**Prohibitin (PHB2) in Equus caballus**

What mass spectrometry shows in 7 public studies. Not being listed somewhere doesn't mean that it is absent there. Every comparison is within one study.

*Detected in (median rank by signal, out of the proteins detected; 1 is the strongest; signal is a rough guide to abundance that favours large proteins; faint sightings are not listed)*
right ventricle; #160 of 4600 (1 study)
left ventricle; #290 of 3600 (2 studies, 150 to 440)
right atrium; #330 of 3900 (2 studies, 180 to 480)
common digital extensor tendon; #510 of 3800 (1 study)
superficial digital flexor tendon; #570 of 4600 (1 study)
left atrium; #470 of 3100 (3 studies, 190 to 560)
deep digital flexor tendon; #560 of 3900 (1 study)
articular cartilage; #660 of 3000 (1 study)
myofibroblasts; #830 of 3200 (1 study)
endometrium; #1000 of 2000 (1 study)